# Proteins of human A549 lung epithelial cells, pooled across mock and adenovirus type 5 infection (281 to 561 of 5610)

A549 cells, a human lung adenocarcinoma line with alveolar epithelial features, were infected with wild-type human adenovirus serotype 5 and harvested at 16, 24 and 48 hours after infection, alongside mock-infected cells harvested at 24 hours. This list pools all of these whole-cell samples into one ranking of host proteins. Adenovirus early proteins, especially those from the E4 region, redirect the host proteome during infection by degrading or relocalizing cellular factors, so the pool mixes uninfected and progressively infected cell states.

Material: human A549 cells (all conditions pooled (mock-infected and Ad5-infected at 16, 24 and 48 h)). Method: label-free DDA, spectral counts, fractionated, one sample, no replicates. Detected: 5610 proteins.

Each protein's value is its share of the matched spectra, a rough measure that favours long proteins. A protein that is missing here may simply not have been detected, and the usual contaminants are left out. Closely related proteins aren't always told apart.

| Rank | Gene name | Name | Abundance (%) |
| --- | --- | --- | --- |
| 281 | IDH3A | Isocitrate dehydrogenase [NAD] subunit alpha, mitochondrial | 0.068 |
| 282 | ILF2 | Interleukin enhancer-binding factor 2 | 0.068 |
| 283 | HMGB1 | High mobility group protein B1 | 0.068 |
| 284 | ESYT1 | Extended synaptotagmin-1 | 0.068 |
| 285 | PSMD3 | 26S proteasome non-ATPase regulatory subunit 3 | 0.067 |
| 286 | FBL | rRNA 2'-O-methyltransferase fibrillarin | 0.067 |
| 287 | ETFA | Electron transfer flavoprotein subunit alpha, mitochondrial | 0.067 |
| 288 | RPL18A | Large ribosomal subunit protein eL20 | 0.067 |
| 289 | PCBP1 | Poly(rC)-binding protein 1 | 0.067 |
| 290 | ACADVL | Very long-chain specific acyl-CoA dehydrogenase, mitochondrial | 0.067 |
| 291 | SLC25A3 | Solute carrier family 25 member 3 | 0.066 |
| 292 | RBM14 | RNA-binding protein 14 | 0.066 |
| 293 | MSH6 | DNA mismatch repair protein Msh6 | 0.066 |
| 294 | TXN | Thioredoxin | 0.066 |
| 295 | INF2 | Inverted formin-2 | 0.066 |
| 296 | CTNNA1 | Catenin alpha-1 | 0.065 |
| 297 | UQCRC2 | Cytochrome b-c1 complex subunit 2, mitochondrial | 0.065 |
| 298 | DSTN | Destrin | 0.065 |
| 299 | HSPE1 | 10 kDa heat shock protein, mitochondrial | 0.065 |
| 300 | CORO1C | Coronin-1C | 0.065 |
| 301 | DPYSL2 | Dihydropyrimidinase-related protein 2 | 0.065 |
| 302 | AHCY | Adenosylhomocysteinase | 0.065 |
| 303 | SMC3 | Structural maintenance of chromosomes protein 3 | 0.065 |
| 304 | PLOD2 | Procollagen-lysine,2-oxoglutarate 5-dioxygenase 2 | 0.065 |
| 305 | ACTC1 | Actin, alpha cardiac muscle 1 | 0.065 |
| 306 | RPS6 | Small ribosomal subunit protein eS6 | 0.064 |
| 307 | ADAR | Double-stranded RNA-specific adenosine deaminase | 0.064 |
| 308 | AIFM1 | Apoptosis-inducing factor 1, mitochondrial | 0.064 |
| 309 | EIF4A3 | Eukaryotic initiation factor 4A-III | 0.064 |
| 310 | MVP | Major vault protein | 0.064 |
| 311 | CTNND1 | Catenin delta-1 | 0.064 |
| 312 | TARS1 | Threonine--tRNA ligase 1, cytoplasmic | 0.064 |
| 313 | DDX18 | ATP-dependent RNA helicase DDX18 | 0.064 |
| 314 | EIF5B | Eukaryotic translation initiation factor 5B | 0.064 |
| 315 | SLC25A6 | ADP/ATP translocase 3 | 0.064 |
| 316 | COPG1 | Coatomer subunit gamma-1 | 0.063 |
| 317 | PCNA | Proliferating cell nuclear antigen | 0.063 |
| 318 | KARS1 | Lysine--tRNA ligase | 0.063 |
| 319 | RPN2 | Dolichyl-diphosphooligosaccharide--protein glycosyltransferase subunit 2 | 0.063 |
| 320 | PFAS | Phosphoribosylformylglycinamidine synthase | 0.063 |
| 321 | RPL10A | Large ribosomal subunit protein uL1 | 0.063 |
| 322 | ALDH18A1 | Delta-1-pyrroline-5-carboxylate synthase | 0.063 |
| 323 | NOP2 | 28S rRNA (cytosine(4447)-C(5))-methyltransferase | 0.063 |
| 324 | USP7 | Ubiquitin carboxyl-terminal hydrolase 7 | 0.062 |
| 325 | ANXA4 | Annexin A4 | 0.062 |
| 326 | RUVBL2 | RuvB-like 2 | 0.062 |
| 327 | G3BP1 | Ras GTPase-activating protein-binding protein 1 | 0.062 |
| 328 | MTREX | Exosome RNA helicase MTR4 | 0.062 |
| 329 | RPS9 | Small ribosomal subunit protein uS4 | 0.062 |
| 330 | WDR1 | WD repeat-containing protein 1 | 0.062 |
| 331 | RUVBL1 | RuvB-like 1 | 0.062 |
| 332 | UBA2 | SUMO-activating enzyme subunit 2 | 0.062 |
| 333 | GSR | Glutathione reductase, mitochondrial | 0.062 |
| 334 | KRT19 | Keratin, type I cytoskeletal 19 | 0.061 |
| 335 | TPM4 | Tropomyosin alpha-4 chain | 0.061 |
| 336 | RPS19 | Small ribosomal subunit protein eS19 | 0.061 |
| 337 | HDLBP | Vigilin | 0.061 |
| 338 | TNPO1 | Transportin-1 | 0.061 |
| 339 | TFRC | Transferrin receptor protein 1 | 0.061 |
| 340 | SMC4 | Structural maintenance of chromosomes protein 4 | 0.061 |
| 341 | ITGA3 | Integrin alpha-3 | 0.06 |
| 342 | PSMA1 | Proteasome subunit alpha type-1 | 0.06 |
| 343 | PPP1CA | Serine/threonine-protein phosphatase PP1-alpha catalytic subunit | 0.06 |
| 344 | EPHX1 | Epoxide hydrolase 1 | 0.06 |
| 345 | HNRNPUL2 | Heterogeneous nuclear ribonucleoprotein U-like protein 2 | 0.06 |
| 346 | BAZ1B | Tyrosine-protein kinase BAZ1B | 0.06 |
| 347 | NOLC1 | Nucleolar and coiled-body phosphoprotein 1 | 0.06 |
| 348 | EIF2S3 | Eukaryotic translation initiation factor 2 subunit 3 | 0.06 |
| 349 | EIF3E | Eukaryotic translation initiation factor 3 subunit E | 0.059 |
| 350 | YWHAG | 14-3-3 protein gamma | 0.059 |
| 351 | SF3B2 | Splicing factor 3B subunit 2 | 0.059 |
| 352 | LASP1 | LIM and SH3 domain protein 1 | 0.059 |
| 353 | NDUFS1 | NADH-ubiquinone oxidoreductase 75 kDa subunit, mitochondrial | 0.059 |
| 354 | NSUN2 | RNA cytosine C(5)-methyltransferase NSUN2 | 0.059 |
| 355 | HSD17B10 | 3-hydroxyacyl-CoA dehydrogenase type-2 | 0.059 |
| 356 | RPL26 | Large ribosomal subunit protein uL24 | 0.059 |
| 357 | RPS16 | Small ribosomal subunit protein uS9 | 0.059 |
| 358 | PSMC3 | 26S proteasome regulatory subunit 6A | 0.059 |
| 359 | ATL3 | Atlastin-3 | 0.059 |
| 360 | LRRC59 | Leucine-rich repeat-containing protein 59 | 0.059 |
| 361 | RAN | GTP-binding nuclear protein Ran | 0.058 |
| 362 | FKBP4 | Peptidyl-prolyl cis-trans isomerase FKBP4 | 0.058 |
| 363 | KHSRP | Far upstream element-binding protein 2 | 0.058 |
| 364 | ECPAS | Proteasome adapter and scaffold protein ECM29 | 0.058 |
| 365 | RPL15 | Large ribosomal subunit protein eL15 | 0.058 |
| 366 | SYNCRIP | Heterogeneous nuclear ribonucleoprotein Q | 0.058 |
| 367 | RPS10 | Small ribosomal subunit protein eS10 | 0.058 |
| 368 | CTTN | Src substrate cortactin | 0.057 |
| 369 | GTPBP4 | GTP-binding protein 4 | 0.057 |
| 370 | PARK7 | Parkinson disease protein 7 | 0.057 |
| 371 | IMPDH2 | Inosine-5'-monophosphate dehydrogenase 2 | 0.057 |
| 372 | LTA4H | Leukotriene A-4 hydrolase | 0.057 |
| 373 | CAPN2 | Calpain-2 catalytic subunit | 0.057 |
| 374 | RPL23A | Large ribosomal subunit protein uL23 | 0.057 |
| 375 | MSH2 | DNA mismatch repair protein Msh2 | 0.057 |
| 376 | RANGAP1 | Ran GTPase-activating protein 1 | 0.056 |
| 377 | EHD1 | EH domain-containing protein 1 | 0.056 |
| 378 | RPS18 | Small ribosomal subunit protein uS13 | 0.056 |
| 379 | PSMC4 | 26S proteasome regulatory subunit 6B | 0.056 |
| 380 | TOP1 | DNA topoisomerase 1 | 0.056 |
| 381 | PC | Pyruvate carboxylase, mitochondrial | 0.056 |
| 382 | EHD2 | EH domain-containing protein 2 | 0.056 |
| 383 | EIF3L | Eukaryotic translation initiation factor 3 subunit L | 0.056 |
| 384 | ACTR3 | Actin-related protein 3 | 0.056 |
| 385 | PUF60 | Poly(U)-binding-splicing factor PUF60 | 0.056 |
| 386 | POR | NADPH--cytochrome P450 reductase | 0.056 |
| 387 | SERBP1 | SERPINE1 mRNA-binding protein 1 | 0.055 |
| 388 | NUP93 | Nuclear pore complex protein Nup93 | 0.055 |
| 389 | GARS1 | Glycine--tRNA ligase | 0.055 |
| 390 | ALDH3A2 | Aldehyde dehydrogenase family 3 member A2 | 0.055 |
| 391 | GLG1 | Golgi apparatus protein 1 | 0.055 |
| 392 | SRSF1 | Serine/arginine-rich splicing factor 1 | 0.055 |
| 393 | DLD | Dihydrolipoyl dehydrogenase, mitochondrial | 0.055 |
| 394 | PITRM1 | Presequence protease, mitochondrial | 0.054 |
| 395 | EEF1D | Elongation factor 1-delta | 0.054 |
| 396 | RPS27A | Ubiquitin-ribosomal protein eS31 fusion protein | 0.054 |
| 397 | NOP58 | Nucleolar protein 58 | 0.054 |
| 398 | NCAPD2 | Condensin complex subunit 1 | 0.054 |
| 399 | SLC25A13 | Electrogenic aspartate/glutamate antiporter SLC25A13, mitochondrial | 0.054 |
| 400 | RAB1A | Ras-related protein Rab-1A | 0.054 |
| 401 | BASP1 | Brain acid soluble protein 1 | 0.053 |
| 402 | BCLAF1 | Bcl-2-associated transcription factor 1 | 0.053 |
| 403 | RPS15 | Small ribosomal subunit protein uS19 | 0.053 |
| 404 | YBX1 | Y-box-binding protein 1 | 0.053 |
| 405 | COPB1 | Coatomer subunit beta | 0.053 |
| 406 | APEX1 | DNA repair nuclease/redox regulator APEX1 | 0.053 |
| 407 | IGF2BP1 | Insulin-like growth factor 2 mRNA-binding protein 1 | 0.053 |
| 408 | PRKCSH | Glucosidase 2 subunit beta | 0.053 |
| 409 | EIF3M | Eukaryotic translation initiation factor 3 subunit M | 0.053 |
| 410 | GOLGB1 | Golgin subfamily B member 1 | 0.052 |
| 411 | WDR43 | WD repeat-containing protein 43 | 0.052 |
| 412 | VDAC2 | Non-selective voltage-gated ion channel VDAC2 | 0.052 |
| 413 | PAICS | Bifunctional phosphoribosylaminoimidazole carboxylase/phosphoribosylaminoimidazole succinocarboxamide synthetase | 0.052 |
| 414 | ATP2B1 | Plasma membrane calcium-transporting ATPase 1 | 0.052 |
| 415 | DNM1 | Dynamin-1 | 0.052 |
| 416 | EIF3H | Eukaryotic translation initiation factor 3 subunit H | 0.052 |
| 417 | PRDX6 | Peroxiredoxin-6 | 0.052 |
| 418 | EGFR | Epidermal growth factor receptor | 0.052 |
| 419 | EIF4G2 | Eukaryotic translation initiation factor 4 gamma 2 | 0.052 |
| 420 | PSMD13 | 26S proteasome non-ATPase regulatory subunit 13 | 0.052 |
| 421 | YARS1 | Tyrosine--tRNA ligase, cytoplasmic | 0.052 |
| 422 | PSMD12 | 26S proteasome non-ATPase regulatory subunit 12 | 0.051 |
| 423 | SDHA | Succinate dehydrogenase [ubiquinone] flavoprotein subunit, mitochondrial | 0.051 |
| 424 | FUBP1 | Far upstream element-binding protein 1 | 0.051 |
| 425 | EPB41L2 | Band 4.1-like protein 2 | 0.051 |
| 426 | UQCRC1 | Cytochrome b-c1 complex subunit 1, mitochondrial | 0.051 |
| 427 | RPL17 | Large ribosomal subunit protein uL22 | 0.051 |
| 428 | ECHS1 | Enoyl-CoA hydratase, mitochondrial | 0.051 |
| 429 | RTCB | RNA-splicing ligase RtcB homolog | 0.051 |
| 430 | ACOT9 | Acyl-coenzyme A thioesterase 9, mitochondrial | 0.051 |
| 431 | TUBB4B | Tubulin beta-4B chain | 0.051 |
| 432 | GART | Trifunctional purine biosynthetic protein adenosine-3 | 0.051 |
| 433 | TOP2B | DNA topoisomerase 2-beta | 0.051 |
| 434 | CSDE1 | Cold shock domain-containing protein E1 | 0.051 |
| 435 | CLUH | Clustered mitochondria protein homolog | 0.051 |
| 436 | NCBP1 | Nuclear cap-binding protein subunit 1 | 0.051 |
| 437 | TPM1 | Tropomyosin alpha-1 chain | 0.05 |
| 438 | HSPB1 | Heat shock protein beta-1 | 0.05 |
| 439 | RPS17 | Small ribosomal subunit protein eS17 | 0.05 |
| 440 | PRDX3 | Thioredoxin-dependent peroxide reductase, mitochondrial | 0.05 |
| 441 | NUP160 | Nuclear pore complex protein Nup160 | 0.05 |
| 442 | CCAR2 | Cell cycle and apoptosis regulator protein 2 | 0.05 |
| 443 | NUP98 | Nuclear pore complex protein Nup98-Nup96 | 0.05 |
| 444 | RPS8 | Small ribosomal subunit protein eS8 | 0.05 |
| 445 | JUP | Junction plakoglobin | 0.05 |
| 446 | AGPS | Alkyldihydroxyacetonephosphate synthase, peroxisomal | 0.049 |
| 447 | AP2A1 | AP-2 complex subunit alpha-1 | 0.049 |
| 448 | SMC2 | Structural maintenance of chromosomes protein 2 | 0.049 |
| 449 | SERPINH1 | Serpin H1 | 0.049 |
| 450 | ANXA6 | Annexin A6 | 0.049 |
| 451 | SAE1 | SUMO-activating enzyme subunit 1 | 0.049 |
| 452 | IDH1 | Isocitrate dehydrogenase [NADP] cytoplasmic | 0.049 |
| 453 | COTL1 | Coactosin-like protein | 0.049 |
| 454 | EIF2S2 | Eukaryotic translation initiation factor 2 subunit 2 | 0.049 |
| 455 | DNAJA1 | DnaJ homolog subfamily A member 1 | 0.049 |
| 456 | FARSB | Phenylalanine--tRNA ligase beta subunit | 0.049 |
| 457 | RPS13 | Small ribosomal subunit protein uS15 | 0.049 |
| 458 | RPL19 | Large ribosomal subunit protein eL19 | 0.049 |
| 459 | CTPS1 | CTP synthase 1 | 0.049 |
| 460 | LGALS1 | Galectin-1 | 0.049 |
| 461 | CTSD | Cathepsin D | 0.049 |
| 462 | ELAC2 | Zinc phosphodiesterase ELAC protein 2 | 0.049 |
| 463 | EMC1 | ER membrane protein complex subunit 1 | 0.049 |
| 464 | TUBA1A | Tubulin alpha-1A chain | 0.048 |
| 465 | SF3A3 | Splicing factor 3A subunit 3 | 0.048 |
| 466 | SF3A1 | Splicing factor 3A subunit 1 | 0.048 |
| 467 | PTGR1 | Prostaglandin reductase 1 | 0.048 |
| 468 | EIF2S1 | Eukaryotic translation initiation factor 2 subunit 1 | 0.048 |
| 469 | HK1 | Hexokinase-1 | 0.048 |
| 470 | PSMC6 | 26S proteasome regulatory subunit 10B | 0.048 |
| 471 | RPL9 | Large ribosomal subunit protein uL6 | 0.048 |
| 472 | PES1 | Pescadillo homolog | 0.048 |
| 473 | NPEPPS | Puromycin-sensitive aminopeptidase | 0.048 |
| 474 | ANXA3 | Annexin A3 | 0.048 |
| 475 | DNM1L | Dynamin-1-like protein | 0.048 |
| 476 | HYOU1 | Hypoxia up-regulated protein 1 | 0.048 |
| 477 | MACROH2A1 | Core histone macro-H2A.1 | 0.048 |
| 478 | SRRM2 | Serine/arginine repetitive matrix protein 2 | 0.047 |
| 479 | LARP1 | La-related protein 1 | 0.047 |
| 480 | HSD17B4 | Peroxisomal multifunctional enzyme type 2 | 0.047 |
| 481 | UCHL1 | Ubiquitin carboxyl-terminal hydrolase isozyme L1 | 0.047 |
| 482 | COPB2 | Coatomer subunit beta' | 0.047 |
| 483 | KYNU | Kynureninase | 0.047 |
| 484 | S100A10 | Protein S100-A10 | 0.047 |
| 485 | ACAT1 | Acetyl-CoA acetyltransferase, mitochondrial | 0.047 |
| 486 | RPS11 | Small ribosomal subunit protein uS17 | 0.047 |
| 487 | FANCI | Fanconi anemia group I protein | 0.047 |
| 488 | ALDH1B1 | Aldehyde dehydrogenase X, mitochondrial | 0.047 |
| 489 | PSME3 | Proteasome activator complex subunit 3 | 0.047 |
| 490 | GSTP1 | Glutathione S-transferase P | 0.047 |
| 491 | DDX42 | ATP-dependent RNA helicase DDX42 | 0.047 |
| 492 | KPNA2 | Importin subunit alpha-1 | 0.046 |
| 493 | APMAP | Adipocyte plasma membrane-associated protein | 0.046 |
| 494 | NUP133 | Nuclear pore complex protein Nup133 | 0.046 |
| 495 | SRP72 | Signal recognition particle subunit SRP72 | 0.046 |
| 496 | VARS1 | Valine--tRNA ligase | 0.046 |
| 497 | TOMM70 | Mitochondrial import receptor subunit TOM70 | 0.046 |
| 498 | RPL13A | Large ribosomal subunit protein uL13 | 0.046 |
| 499 | CES1 | Liver carboxylesterase 1 | 0.046 |
| 500 | NAA15 | N-alpha-acetyltransferase 15, NatA auxiliary subunit | 0.046 |
| 501 | NME2 | Nucleoside diphosphate kinase B | 0.046 |
| 502 | DDOST | Dolichyl-diphosphooligosaccharide--protein glycosyltransferase 48 kDa subunit | 0.046 |
| 503 | MYL6 | Myosin light polypeptide 6 | 0.046 |
| 504 | TOMM40 | Mitochondrial import receptor subunit TOM40 homolog | 0.046 |
| 505 | DDX24 | ATP-dependent RNA helicase DDX24 | 0.046 |
| 506 | ACIN1 | Apoptotic chromatin condensation inducer in the nucleus | 0.046 |
| 507 | RRM1 | Ribonucleoside-diphosphate reductase large subunit | 0.045 |
| 508 | SEC23A | Protein transport protein Sec23A | 0.045 |
| 509 | ACAA2 | 3-ketoacyl-CoA thiolase, mitochondrial | 0.045 |
| 510 | RPL27 | Large ribosomal subunit protein eL27 | 0.045 |
| 511 | RPS12 | Small ribosomal subunit protein eS12 | 0.045 |
| 512 | SRP68 | Signal recognition particle subunit SRP68 | 0.045 |
| 513 | RPL13 | Large ribosomal subunit protein eL13 | 0.045 |
| 514 | NUP155 | Nuclear pore complex protein Nup155 | 0.045 |
| 515 | RAB10 | Ras-related protein Rab-10 | 0.045 |
| 516 | USP5 | Ubiquitin carboxyl-terminal hydrolase 5 | 0.045 |
| 517 | FH | Fumarate hydratase, mitochondrial | 0.045 |
| 518 | CALD1 | Caldesmon | 0.045 |
| 519 | TCOF1 | Treacle protein | 0.045 |
| 520 | RDX | Radixin | 0.045 |
| 521 | PSMC1 | 26S proteasome regulatory subunit 4 | 0.044 |
| 522 | RAP1B | Ras-related protein Rap-1b | 0.044 |
| 523 | SFXN1 | Sideroflexin-1 | 0.044 |
| 524 | ZC3HAV1 | Zinc finger CCCH-type antiviral protein 1 | 0.044 |
| 525 | RPS15A | Small ribosomal subunit protein uS8 | 0.044 |
| 526 | EIF3D | Eukaryotic translation initiation factor 3 subunit D | 0.044 |
| 527 | PRPF6 | Pre-mRNA-processing factor 6 | 0.044 |
| 528 | RPL32 | Large ribosomal subunit protein eL32 | 0.044 |
| 529 | USP9X | Ubiquitin carboxyl-terminal hydrolase 9X | 0.044 |
| 530 | HNRNPH3 | Heterogeneous nuclear ribonucleoprotein H3 | 0.044 |
| 531 | DNMT1 | DNA (cytosine-5)-methyltransferase 1 | 0.044 |
| 532 | PUM3 | Pumilio homolog 3 | 0.044 |
| 533 | NOMO2 | BOS complex subunit NOMO2 | 0.044 |
| 534 | PSMC2 | 26S proteasome regulatory subunit 7 | 0.044 |
| 535 | GPD2 | Glycerol-3-phosphate dehydrogenase, mitochondrial | 0.044 |
| 536 | GFPT1 | Glutamine--fructose-6-phosphate aminotransferase [isomerizing] 1 | 0.044 |
| 537 | PNPT1 | Polyribonucleotide nucleotidyltransferase 1, mitochondrial | 0.044 |
| 538 | STOML2 | Stomatin-like protein 2, mitochondrial | 0.043 |
| 539 | GEMIN5 | Gem-associated protein 5 | 0.043 |
| 540 | RPS14 | Small ribosomal subunit protein uS11 | 0.043 |
| 541 | DCTN1 | Dynactin subunit 1 | 0.043 |
| 542 | BCAP31 | B-cell receptor-associated protein 31 | 0.043 |
| 543 | HNRNPAB | Heterogeneous nuclear ribonucleoprotein A/B | 0.043 |
| 544 | API5 | Apoptosis inhibitor 5 | 0.043 |
| 545 | ARF1 | ADP-ribosylation factor 1 | 0.043 |
| 546 | PSMD11 | 26S proteasome non-ATPase regulatory subunit 11 | 0.043 |
| 547 | PSMC5 | 26S proteasome regulatory subunit 8 | 0.043 |
| 548 | NASP | Nuclear autoantigenic sperm protein | 0.043 |
| 549 | RPL18 | Large ribosomal subunit protein eL18 | 0.043 |
| 550 | POLR1A | DNA-directed RNA polymerase I subunit RPA1 | 0.043 |
| 551 | CCDC47 | PAT complex subunit CCDC47 | 0.043 |
| 552 | C1QBP | Complement component 1 Q subcomponent-binding protein, mitochondrial | 0.043 |
| 553 | HDGF | Hepatoma-derived growth factor | 0.043 |
| 554 | PSMB5 | Proteasome subunit beta type-5 | 0.043 |
| 555 | SFN | 14-3-3 protein sigma | 0.043 |
| 556 | SRRT | Serrate RNA effector molecule homolog | 0.042 |
| 557 | RNH1 | Ribonuclease inhibitor | 0.042 |
| 558 | FUS | RNA-binding protein FUS | 0.042 |
| 559 | STAT1 | Signal transducer and activator of transcription 1-alpha/beta | 0.042 |
| 560 | PSMB1 | Proteasome subunit beta type-1 | 0.042 |
| 561 | BTF3 | Transcription factor BTF3 | 0.042 |